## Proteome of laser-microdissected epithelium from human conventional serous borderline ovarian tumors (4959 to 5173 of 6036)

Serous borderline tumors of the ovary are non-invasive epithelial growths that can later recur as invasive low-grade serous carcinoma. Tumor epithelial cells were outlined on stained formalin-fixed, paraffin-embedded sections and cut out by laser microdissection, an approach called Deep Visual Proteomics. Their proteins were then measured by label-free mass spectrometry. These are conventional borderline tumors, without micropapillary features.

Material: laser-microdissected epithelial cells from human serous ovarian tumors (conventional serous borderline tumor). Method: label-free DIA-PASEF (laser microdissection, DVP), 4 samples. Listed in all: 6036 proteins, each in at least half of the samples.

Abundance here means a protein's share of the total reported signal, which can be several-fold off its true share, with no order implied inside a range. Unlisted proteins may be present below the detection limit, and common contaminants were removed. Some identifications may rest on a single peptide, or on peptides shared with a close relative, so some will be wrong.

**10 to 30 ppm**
symbol,name
ALKBH4,Alpha-ketoglutarate-dependent dioxygenase alkB homolog 4
ANAPC7,Anaphase-promoting complex subunit 7
APOBEC3G,DNA dC->dU-editing enzyme APOBEC-3G
B4GAT1,"Beta-1,4-glucuronyltransferase 1"
CCDC13,Coiled-coil domain-containing protein 13
CCDC9B,Coiled-coil domain-containing protein 9B
CMSS1,Protein CMSS1
DCP1B,mRNA-decapping enzyme 1B
DYNC2I2,Cytoplasmic dynein 2 intermediate chain 2
GLTP,Glycolipid transfer protein
GMEB2,Glucocorticoid modulatory element-binding protein 2
LMBR1,Limb region 1 protein homolog
MEF2D,Myocyte-specific enhancer factor 2D
MYO5A,Unconventional myosin-Va
PEX16,Peroxisomal membrane protein PEX16
PIGU,GPI-anchor transamidase component PIGU
PKP1,Plakophilin-1
POLR1G,DNA-directed RNA polymerase I subunit RPA34
POLR3D,DNA-directed RNA polymerase III subunit RPC4
PPFIBP1,Liprin-beta-1
PPP1R12C,Protein phosphatase 1 regulatory subunit 12C
PTRH2,"Peptidyl-tRNA hydrolase 2, mitochondrial"
QSOX1,Sulfhydryl oxidase 1
RREB1,Ras-responsive element-binding protein 1
SDE2,Splicing regulator SDE2
SFT2D2,Vesicle transport protein SFT2B
TBC1D4,TBC1 domain family member 4
TCF25,Ribosome quality control complex subunit TCF25
TMEM70,"Transmembrane protein 70, mitochondrial"
TRIM33,E3 ubiquitin-protein ligase TRIM33

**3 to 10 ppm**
gene,name
ACBD5,Acyl-CoA-binding domain-containing protein 5
AGPAT4,1-acyl-sn-glycerol-3-phosphate acyltransferase delta
AK7,Adenylate kinase 7
ANKLE2,Ankyrin repeat and LEM domain-containing protein 2
APP,Amyloid-beta precursor protein
ARAF,Serine/threonine-protein kinase A-Raf
ARHGEF17,Rho guanine nucleotide exchange factor 17
ARHGEF5,Rho guanine nucleotide exchange factor 5
ATP6AP2,Renin receptor
BAK1,Bcl-2 homologous antagonist/killer
BCAP29,B-cell receptor-associated protein 29
BID,BH3-interacting domain death agonist
BRD3,Bromodomain-containing protein 3
BRD7,Bromodomain-containing protein 7
BSPRY,B box and SPRY domain-containing protein
BUD13,BUD13 homolog
C17orf75,Protein Njmu-R1
CAMSAP3,Calmodulin-regulated spectrin-associated protein 3
CAPSL,Calcyphosin-like protein
CCDC40,Coiled-coil domain-containing protein 40
CDC34,Ubiquitin-conjugating enzyme E2 R1
CDCP1,CUB domain-containing protein 1
CDK19,Cyclin-dependent kinase 19
CEP95,Centrosomal protein of 95 kDa
CFAP57,Cilia- and flagella-associated protein 57
CHST14,Carbohydrate sulfotransferase 14
CLDN1,Claudin-1
CLIP2,CAP-Gly domain-containing linker protein 2
COA6,Cytochrome c oxidase assembly factor 6 homolog
COBL,Protein cordon-bleu
COMMD7,COMM domain-containing protein 7
COX6A1,"Cytochrome c oxidase subunit 6A1, mitochondrial"
CRLF1,Cytokine receptor-like factor 1
CTSA,Lysosomal protective protein
CYHR1,Cysteine and histidine-rich protein 1
DCN,Decorin
DENND10,DENN domain-containing protein 10
DHPS,Deoxyhypusine synthase
DIAPH2,Protein diaphanous homolog 2
DNAAF4,Dynein axonemal assembly factor 4
DNAH9,Dynein axonemal heavy chain 9
DNAJB4,DnaJ homolog subfamily B member 4
DOCK5,Dedicator of cytokinesis protein 5
DPP8,Dipeptidyl peptidase 8
EDC3,Enhancer of mRNA-decapping protein 3
EEF1A2,Elongation factor 1-alpha 2
ENPP4,Bis(5'-adenosyl)-triphosphatase ENPP4
EPHA1,Ephrin type-A receptor 1
EXOC6,Exocyst complex component 6
FAM107B,Protein FAM107B
FBXW8,F-box/WD repeat-containing protein 8
FGD5,"FYVE, RhoGEF and PH domain-containing protein 5"
FGGY,FGGY carbohydrate kinase domain-containing protein
FIBP,Acidic fibroblast growth factor intracellular-binding protein
FNBP4,Formin-binding protein 4
FOSL2,Fos-related antigen 2
FSAF1,40S small subunit processome assembly factor 1
FXYD1,Phospholemman
GATC,"Glutamyl-tRNA(Gln) amidotransferase subunit C, mitochondrial"
GCC1,GRIP and coiled-coil domain-containing protein 1
GGT1,Glutathione hydrolase 1 proenzyme
GIMAP4,GTPase IMAP family member 4
GLRX,Glutaredoxin-1
GNAO1,Guanine nucleotide-binding protein G(o) subunit alpha
GOLGA1,Golgin subfamily A member 1
GPATCH8,G patch domain-containing protein 8
GPN1,GPN-loop GTPase 1
GPRC5C,G-protein coupled receptor family C group 5 member C
GRHL2,Grainyhead-like protein 2 homolog
GSTA3,Glutathione S-transferase A3
HCLS1,Hematopoietic lineage cell-specific protein
HGD,"Homogentisate 1,2-dioxygenase"
HPS6,BLOC-2 complex member HPS6
HSP90AB4P,Putative heat shock protein HSP 90-beta 4
IFT80,Intraflagellar transport protein 80 homolog
IGFALS,Insulin-like growth factor-binding protein complex acid labile subunit
IGKV3D-15,Immunoglobulin kappa variable 3D-15
JCHAIN,Immunoglobulin J chain
KIAA1143,Uncharacterized protein KIAA1143
KIF3A,Kinesin-like protein KIF3A
LPCAT4,Lysophospholipid acyltransferase LPCAT4
LRRC49,Leucine-rich repeat-containing protein 49
LTBP2,Latent-transforming growth factor beta-binding protein 2
MAML2,Mastermind-like protein 2
MAN1B1,"Endoplasmic reticulum mannosyl-oligosaccharide 1,2-alpha-mannosidase"
MAP7D1,MAP7 domain-containing protein 1
MAPK9,Mitogen-activated protein kinase 9
MBP,Myelin basic protein
MCEE,"Methylmalonyl-CoA epimerase, mitochondrial"
MCUB,"Calcium uniporter regulatory subunit MCUb, mitochondrial"
MED12,Mediator of RNA polymerase II transcription subunit 12
MED15,Mediator of RNA polymerase II transcription subunit 15
MFSD6,Major facilitator superfamily domain-containing protein 6
MIF4GD,MIF4G domain-containing protein
MISP3,Uncharacterized protein MISP3
MRPL48,Large ribosomal subunit protein mL48
MRPL55,Large ribosomal subunit protein mL55
MRPS17,Small ribosomal subunit protein uS17m
MRPS18B,Small ribosomal subunit protein mS40
MSL1,Male-specific lethal 1 homolog
MSTO1,Protein misato homolog 1
MTFR1L,Mitochondrial fission regulator 1-like
MTIF3,"Translation initiation factor IF-3, mitochondrial"
MTMR1,Phosphatidylinositol-3-phosphate phosphatase MTMR1
NDRG3,Protein NDRG3
NOM1,Nucleolar MIF4G domain-containing protein 1
NPR1,Atrial natriuretic peptide receptor 1
NRAS,GTPase NRas
NRBP1,Nuclear receptor-binding protein
NUBPL,Iron-sulfur cluster transfer protein NUBPL
NUDT14,Uridine diphosphate glucose pyrophosphatase NUDT14
NUDT3,Diphosphoinositol polyphosphate phosphohydrolase 1
NUMB,Protein numb homolog
PDLIM3,PDZ and LIM domain protein 3
PELO,Protein pelota homolog
PFDN4,Prefoldin subunit 4
PHLDB1,Pleckstrin homology-like domain family B member 1
PIK3C3,Phosphatidylinositol 3-kinase catalytic subunit type 3
PLCB4,"1-phosphatidylinositol 4,5-bisphosphate phosphodiesterase beta-4"
PPFIA1,Liprin-alpha-1
PPP4R3B,Serine/threonine-protein phosphatase 4 regulatory subunit 3B
PRKCA,Protein kinase C alpha type
PRNP,Major prion protein
PRUNE1,Exopolyphosphatase PRUNE1
PTPRM,Receptor-type tyrosine-protein phosphatase mu
PYROXD2,Pyridine nucleotide-disulfide oxidoreductase domain-containing protein 2
RAB24,Ras-related protein Rab-24
RABGAP1L,Rab GTPase-activating protein 1-like
RASA1,Ras GTPase-activating protein 1
RAVER2,Ribonucleoprotein PTB-binding 2
RBMX2,"RNA-binding motif protein, X-linked 2"
RGS12,Regulator of G-protein signaling 12
RHOB,Rho-related GTP-binding protein RhoB
RHPN2,Rhophilin-2
RIF1,Telomere-associated protein RIF1
RIPK1,Receptor-interacting serine/threonine-protein kinase 1
RNF31,E3 ubiquitin-protein ligase RNF31
RPP14,Ribonuclease P protein subunit p14
RPS6KB2,Ribosomal protein S6 kinase beta-2
RRM2,Ribonucleoside-diphosphate reductase subunit M2
RSPH3,Radial spoke head protein 3 homolog
RYR2,Ryanodine receptor 2
SBF1,Myotubularin-related protein 5
SDC2,Syndecan-2
SDF2L1,Stromal cell-derived factor 2-like protein 1
SDSL,Serine dehydratase-like
SH3BP1,SH3 domain-binding protein 1
SH3KBP1,SH3 domain-containing kinase-binding protein 1
SMAD1,Mothers against decapentaplegic homolog 1
SMARCAL1,SWI/SNF-related matrix-associated actin-dependent regulator of chromatin subfamily A-like protein 1
SNAPIN,SNARE-associated protein Snapin
STK4,Serine/threonine-protein kinase 4
STX2,Syntaxin-2
SZRD1,SUZ RNA-binding domain-containing
TBC1D1,TBC1 domain family member 1
TBP/TBPL2,TATA-box-binding protein
TC2N,Tandem C2 domains nuclear protein
TEKT1,Tektin-1
TFB1M,"Dimethyladenosine transferase 1, mitochondrial"
TFCP2,Alpha-globin transcription factor CP2
TIMM8A,Mitochondrial import inner membrane translocase subunit Tim8 A
TMEM177,Transmembrane protein 177
TPBG,Trophoblast glycoprotein
TREX1,Three-prime repair exonuclease 1
TRIM38,E3 ubiquitin-protein ligase TRIM38
TTC12,Tetratricopeptide repeat protein 12
TXLNG,Gamma-taxilin
TXNDC9,Thioredoxin domain-containing protein 9
TXNIP,Thioredoxin-interacting protein
USP12/USP46,Ubiquitin carboxyl-terminal hydrolase 12
USP15,Ubiquitin carboxyl-terminal hydrolase 15
USP28,Ubiquitin carboxyl-terminal hydrolase 28
VPS13A,Intermembrane lipid transfer protein VPS13A
WDHD1,WD repeat and HMG-box DNA-binding protein 1
WDR47,WD repeat-containing protein 47
WDR59,GATOR2 complex protein WDR59
WLS,Protein wntless homolog
YOD1,Ubiquitin thioesterase OTU1
YTHDC2,3'-5' RNA helicase YTHDC2
ZBED1,E3 SUMO-protein ligase ZBED1
ZFYVE16,Zinc finger FYVE domain-containing protein 16
ZNF24,Zinc finger protein 24
ZNF592,Zinc finger protein 592
ZNF687,Zinc finger protein 687
ZNF688,Zinc finger protein 688